Oryza sativa Protein TPR3 (TPR3)

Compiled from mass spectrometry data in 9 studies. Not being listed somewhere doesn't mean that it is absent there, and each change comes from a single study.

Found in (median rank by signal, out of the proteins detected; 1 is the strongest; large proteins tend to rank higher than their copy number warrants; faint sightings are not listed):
- cultured cells	no. 260 of 1900 (1 study)
- shoot (Oryza sativa with Rhizoctonia solani)	no. 570 of 4300 (1 study)
- shoot	no. 590 of 4300 (1 study)
- leaf	no. 890 of 6800 (6 studies, 310 to 1800)
- leaf (Oryza sativa with Magnaporthe oryzae)	no. 520 of 2300 (1 study)
- seedling	no. 860 of 4200 (1 study)
- seed	no. 2600 of 6000 (1 study)

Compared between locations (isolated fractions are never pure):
- seed vs leaf — Oryza sativa — 3.2x lower (n=3)